Title: Signal recognition particle subunit SRP72 (TCDM_05371), Trypanosoma cruzi

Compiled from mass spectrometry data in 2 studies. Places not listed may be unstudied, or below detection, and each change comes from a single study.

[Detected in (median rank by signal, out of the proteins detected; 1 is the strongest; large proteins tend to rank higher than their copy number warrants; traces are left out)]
cultured cells — rank 1300 of 3400 (2 studies, 1000 to 1600)

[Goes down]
metacyclic trypomastigotes vs epimastigotes — Trypanosoma cruzi Sylvio X10 metacyclic trypomastigotes purified from culture vs Trypanosoma cruzi Sylvio X10 epimastigotes from axenic culture — 2.7x (n=4)
amastigotes vs epimastigotes — Trypanosoma cruzi Sylvio X10 amastigotes purified from infected H9-C2 cardiomyocyte cultures vs Trypanosoma cruzi Sylvio X10 epimastigotes from axenic culture — 6.3x (n=4)
cell-derived trypomastigotes vs epimastigotes — Trypanosoma cruzi Sylvio X10 cell culture-derived trypomastigotes from infected H9-C2 cardiomyocyte cultures vs Trypanosoma cruzi Sylvio X10 epimastigotes from axenic culture — 2.5x (n=4)